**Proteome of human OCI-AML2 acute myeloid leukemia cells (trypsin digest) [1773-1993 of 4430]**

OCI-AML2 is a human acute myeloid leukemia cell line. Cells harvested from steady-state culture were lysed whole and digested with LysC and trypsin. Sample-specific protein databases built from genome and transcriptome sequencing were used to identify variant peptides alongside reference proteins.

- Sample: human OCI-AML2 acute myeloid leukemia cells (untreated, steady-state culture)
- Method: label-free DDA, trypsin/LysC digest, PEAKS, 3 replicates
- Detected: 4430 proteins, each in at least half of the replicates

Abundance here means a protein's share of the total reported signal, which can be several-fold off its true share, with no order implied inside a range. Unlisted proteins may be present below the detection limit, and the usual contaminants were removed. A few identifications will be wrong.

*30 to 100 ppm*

| symbol | protein name |
| --- | --- |
| AARS2 | Alanine--tRNA ligase, mitochondrial |
| ABCF3 | ATP-binding cassette sub-family F member 3 |
| ABHD12 | Lysophosphatidylserine lipase ABHD12 |
| ABI1 | Abl interactor 1 |
| ABT1 | Activator of basal transcription 1 |
| ACBD3 | Golgi resident protein GCP60 |
| ACOT9 | Acyl-coenzyme A thioesterase 9, mitochondrial |
| ACTN1 | Alpha-actinin-1 |
| ACTR1A | Alpha-centractin |
| ALDH3A2 | Aldehyde dehydrogenase family 3 member A2 |
| ALG3 | Dol-P-Man:Man(5)GlcNAc(2)-PP-Dol alpha-1,3-mannosyltransferase |
| ANKFY1 | Rabankyrin-5 |
| ANXA1 | Annexin A1 |
| AQR | RNA helicase aquarius |
| ARFGEF2 | Brefeldin A-inhibited guanine nucleotide-exchange protein 2 |
| ARHGAP25 | Rho GTPase-activating protein 25 |
| ARHGAP30 | Rho GTPase-activating protein 30 |
| ARL3 | ADP-ribosylation factor-like protein 3 |
| ARL6IP1 | ADP-ribosylation factor-like protein 6-interacting protein 1 |
| ARSB | Arylsulfatase B |
| ATG7 | Ubiquitin-like modifier-activating enzyme ATG7 |
| ATM | Serine-protein kinase ATM |
| ATP6V1H | V-type proton ATPase subunit H |
| BACC1 | BPTF-associated chromatin complex component 1 |
| BCL2 | Apoptosis regulator Bcl-2 |
| BCS1L | Mitochondrial chaperone BCS1 |
| BRD3 | Bromodomain-containing protein 3 |
| CAB39 | Calcium-binding protein 39 |
| CBFB | Core-binding factor subunit beta |
| CCDC12 | Coiled-coil domain-containing protein 12 |
| CCNK | Cyclin-K |
| CDC40 | Pre-mRNA-processing factor 17 |
| CEBPD | CCAAT/enhancer-binding protein delta |
| CEBPZ | CCAAT/enhancer-binding protein zeta |
| CGGBP1 | CGG triplet repeat-binding protein 1 |
| CIP2A | Protein CIP2A |
| CISD1 | CDGSH iron-sulfur domain-containing protein 1 |
| COG5 | Conserved oligomeric Golgi complex subunit 5 |
| COMMD9 | COMM domain-containing protein 9 |
| CORO1B | Coronin-1B |
| COX6B1 | Cytochrome c oxidase subunit 6B1 |
| CPD | Carboxypeptidase D |
| CSNK1A1 | Casein kinase I isoform alpha |
| CSNK2A2 | Casein kinase II subunit alpha' |
| CTDP1 | RNA polymerase II subunit A C-terminal domain phosphatase |
| CUL2 | Cullin-2 |
| CWF19L1 | CWF19-like protein 1 |
| CXXC1 | CXXC-type zinc finger protein 1 |
| CYB5R1 | NADH-cytochrome b5 reductase 1 |
| DDB2 | DNA damage-binding protein 2 |
| DDX10 | Probable ATP-dependent RNA helicase DDX10 |
| DDX3Y | ATP-dependent RNA helicase DDX3Y |
| DENND3 | DENN domain-containing protein 3 |
| DIMT1 | Dimethyladenosine transferase |
| DNAJC13 | DnaJ homolog subfamily C member 13 |
| DPM1 | Dolichol-phosphate mannosyltransferase subunit 1 |
| DRAP1 | Dr1-associated corepressor |
| DYNLL1 | Dynein light chain 1, cytoplasmic |
| EDC3 | Enhancer of mRNA-decapping protein 3 |
| ELF1 | ETS-related transcription factor Elf-1 |
| ERGIC3 | Endoplasmic reticulum-Golgi intermediate compartment protein 3 |
| ETHE1 | Persulfide dioxygenase ETHE1, mitochondrial |
| EXOC4 | Exocyst complex component 4 |
| EXOSC1 | Exosome complex component CSL4 |
| EXOSC7 | Exosome complex component RRP42 |
| FAR1 | Fatty acyl-CoA reductase 1 |
| FCGR1A | High affinity immunoglobulin gamma Fc receptor I |
| FDX1 | Adrenodoxin, mitochondrial |
| FERMT3 | Fermitin family homolog 3 |
| FIS1 | Mitochondrial fission 1 protein |
| FKBP8 | Peptidyl-prolyl cis-trans isomerase FKBP8 |
| FUNDC2 | FUN14 domain-containing protein 2 |
| GABARAPL1 | Gamma-aminobutyric acid receptor-associated protein-like 1 |
| GABARAPL2 | Gamma-aminobutyric acid receptor-associated protein-like 2 |
| GALK2 | N-acetylgalactosamine kinase |
| GCLC | Glutamate--cysteine ligase catalytic subunit |
| GNA13 | Guanine nucleotide-binding protein subunit alpha-13 |
| GOLM1 | Golgi membrane protein 1 |
| GPD1L | Glycerol-3-phosphate dehydrogenase 1-like protein |
| GTF3C4 | General transcription factor 3C polypeptide 4 |
| GYG1 | Glycogenin-1 |
| HAGH | Hydroxyacylglutathione hydrolase, mitochondrial |
| HDDC2 | 5'-deoxynucleotidase HDDC2 |
| HNRNPU | Heterogeneous nuclear ribonucleoprotein U |
| HSPBP1 | Hsp70-binding protein 1 |
| HVCN1 | Voltage-gated hydrogen channel 1 |
| IKBKB | Inhibitor of nuclear factor kappa-B kinase subunit beta |
| IMP3 | U3 small nucleolar ribonucleoprotein protein IMP3 |
| INTS1 | Integrator complex subunit 1 |
| INTS13 | Integrator complex subunit 13 |
| IRAG2 | Inositol 1,4,5-triphosphate receptor associated 2 |
| IRF5 | Interferon regulatory factor 5 |
| ISOC1 | Isochorismatase domain-containing protein 1 |
| ITGB1 | Integrin beta-1 |
| KGD4 | Alpha-ketoglutarate dehydrogenase component 4 |
| KNOP1 | Lysine-rich nucleolar protein 1 |
| LAGE3 | EKC/KEOPS complex subunit LAGE3 |
| LAMTOR5 | Ragulator complex protein LAMTOR5 |
| LCP2 | Lymphocyte cytosolic protein 2 |
| LIMS1 | LIM and senescent cell antigen-like-containing domain protein 1 |
| LPCAT1 | Lysophosphatidylcholine acyltransferase 1 |
| LRPAP1 | Alpha-2-macroglobulin receptor-associated protein |
| LTA4H | Leukotriene A-4 hydrolase |
| MAX | Protein max |
| MCAT | Malonyl-CoA-acyl carrier protein transacylase, mitochondrial |
| MECP2 | Methyl-CpG-binding protein 2 |
| MESD | LRP chaperone MESD |
| MIPEP | Mitochondrial intermediate peptidase |
| MNAT1 | CDK-activating kinase assembly factor MAT1 |
| MOB3A | MOB kinase activator 3A |
| MPC2 | Mitochondrial pyruvate carrier 2 |
| MPG | DNA-3-methyladenine glycosylase |
| MPHOSPH10 | U3 small nucleolar ribonucleoprotein protein MPP10 |
| MRM1 | rRNA methyltransferase 1, mitochondrial |
| MRPL37 | Large ribosomal subunit protein mL37 |
| MRPL40 | Large ribosomal subunit protein mL40 |
| MRPL49 | Large ribosomal subunit protein mL49 |
| MRPS23 | Small ribosomal subunit protein mS23 |
| MRPS31 | Small ribosomal subunit protein mS31 |
| MRPS35 | Small ribosomal subunit protein mS35 |
| NDUFB9 | NADH dehydrogenase [ubiquinone] 1 beta subcomplex subunit 9 |
| NDUFS7 | NADH dehydrogenase [ubiquinone] iron-sulfur protein 7, mitochondrial |
| NELFA | Negative elongation factor A |
| NIPSNAP1 | Protein NipSnap homolog 1 |
| NOC4L | Nucleolar complex protein 4 homolog |
| NOL8 | Nucleolar protein 8 |
| NOM1 | Nucleolar MIF4G domain-containing protein 1 |
| NOSIP | Nitric oxide synthase-interacting protein |
| NPTN | Neuroplastin |
| NRDC | Nardilysin |
| NUBP1 | Cytosolic Fe-S cluster assembly factor NUBP1 |
| NUDCD3 | NudC domain-containing protein 3 |
| NUDT1 | Oxidized purine nucleoside triphosphate hydrolase |
| NUFIP2 | FMR1-interacting protein NUFIP2 |
| NUP62 | Nuclear pore glycoprotein p62 |
| OGA | Protein O-GlcNAcase |
| OSBPL8 | Oxysterol-binding protein-related protein 8 |
| P3H1 | Prolyl 3-hydroxylase 1 |
| PAFAH1B2 | Platelet-activating factor acetylhydrolase IB subunit alpha2 |
| PALS2 | Protein PALS2 |
| PCID2 | PCI domain-containing protein 2 |
| PDHX | Pyruvate dehydrogenase protein X component, mitochondrial |
| PEX14 | Peroxisomal membrane protein PEX14 |
| PHF3 | PHD finger protein 3 |
| PHF6 | PHD finger protein 6 |
| PHIP | PH-interacting protein |
| PIK3R4 | Phosphoinositide 3-kinase regulatory subunit 4 |
| PIN1 | Peptidyl-prolyl cis-trans isomerase NIMA-interacting 1 |
| PLD4 | 5'-3' exonuclease PLD4 |
| PLOD3 | Multifunctional procollagen lysine hydroxylase and glycosyltransferase LH3 |
| POLR1G | DNA-directed RNA polymerase I subunit RPA34 |
| PPIP5K2 | Inositol hexakisphosphate and diphosphoinositol-pentakisphosphate kinase 2 |
| PPP6C | Serine/threonine-protein phosphatase 6 catalytic subunit |
| PRKRA | Interferon-inducible double-stranded RNA-dependent protein kinase activator A |
| PSMA7 | Proteasome subunit alpha type-7 |
| PSME4 | Proteasome activator complex subunit 4 |
| PTGES2 | Prostaglandin E synthase 2 |
| PTPN18 | Tyrosine-protein phosphatase non-receptor type 18 |
| RAB34 | Ras-related protein Rab-34 |
| RAB3GAP1 | Rab3 GTPase-activating protein catalytic subunit |
| RAF1 | RAF proto-oncogene serine/threonine-protein kinase |
| RANBP9 | Ran-binding protein 9 |
| RBBP6 | E3 ubiquitin-protein ligase RBBP6 |
| RBM27 | RNA-binding protein 27 |
| RNF214 | RING finger protein 214 |
| RPIA | Ribose-5-phosphate isomerase |
| RPP30 | Ribonuclease P protein subunit p30 |
| RTCA | RNA 3'-terminal phosphate cyclase |
| SAAL1 | Protein SAAL1 |
| SAFB | Scaffold attachment factor B1 |
| SAMHD1 | Deoxynucleoside triphosphate triphosphohydrolase SAMHD1 |
| SCAF4 | SR-related and CTD-associated factor 4 |
| SCFD1 | Sec1 family domain-containing protein 1 |
| SDF2L1 | Stromal cell-derived factor 2-like protein 1 |
| SEC23A | Protein transport protein Sec23A |
| SLC25A10 | Mitochondrial dicarboxylate carrier |
| SLC29A1 | Equilibrative nucleoside transporter 1 |
| SLC35B2 | Adenosine 3'-phospho 5'-phosphosulfate transporter 1 |
| SMU1 | WD40 repeat-containing protein SMU1 |
| SPART | Spartin |
| SPTA1 | Spectrin alpha chain, erythrocytic 1 |
| STAT5B | Signal transducer and activator of transcription 5B |
| TBCD | Tubulin-specific chaperone D |
| TEX264 | Testis-expressed protein 264 |
| THOC6 | THO complex subunit 6 |
| THUMPD1 | THUMP domain-containing protein 1 |
| TMED4 | Transmembrane emp24 domain-containing protein 4 |
| TMED9 | Transmembrane emp24 domain-containing protein 9 |
| TMPO | Lamina-associated polypeptide 2, isoform alpha |
| TOLLIP | Toll-interacting protein |
| TONSL | Tonsoku-like protein |
| TRAF3IP3 | TRAF3-interacting JNK-activating modulator |
| TRIR | Telomerase RNA component interacting RNase |
| TRMT1 | tRNA (guanine(26)-N(2))-dimethyltransferase |
| TRMT1L | tRNA (guanine(27)-N(2))-dimethyltransferase |
| TST | Thiosulfate sulfurtransferase |
| TUBA1C | Tubulin alpha-1C chain |
| TXLNG | Gamma-taxilin |
| UBAC1 | Ubiquitin-associated domain-containing protein 1 |
| UBE2G1 | Ubiquitin-conjugating enzyme E2 G1 |
| UBE2K | Ubiquitin-conjugating enzyme E2 K |
| UBE2T | Ubiquitin-conjugating enzyme E2 T |
| UBE2Z | Ubiquitin-conjugating enzyme E2 Z |
| UBE3A | Ubiquitin-protein ligase E3A |
| UROD | Uroporphyrinogen decarboxylase |
| USP48 | Ubiquitin carboxyl-terminal hydrolase 48 |
| UTP11 | Probable U3 small nucleolar RNA-associated protein 11 |
| UTP4 | U3 small nucleolar RNA-associated protein 4 homolog |
| UTP6 | U3 small nucleolar RNA-associated protein 6 homolog |
| VAMP7 | Vesicle-associated membrane protein 7 |
| VPS16 | Vacuolar protein sorting-associated protein 16 homolog |
| VPS33B | Vacuolar protein sorting-associated protein 33B |
| WAPL | Wings apart-like protein homolog |
| WDR26 | WD repeat-containing protein 26 |
| WDR33 | pre-mRNA 3' end processing protein WDR33 |
| WDR44 | WD repeat-containing protein 44 |
| YARS2 | Tyrosine--tRNA ligase, mitochondrial |
| YBX3 | Y-box-binding protein 3 |
| YME1L1 | ATP-dependent zinc metalloprotease YME1L1 |
| ZEB2 | Zinc finger E-box-binding homeobox 2 |
| ZNF787 | Zinc finger protein 787 |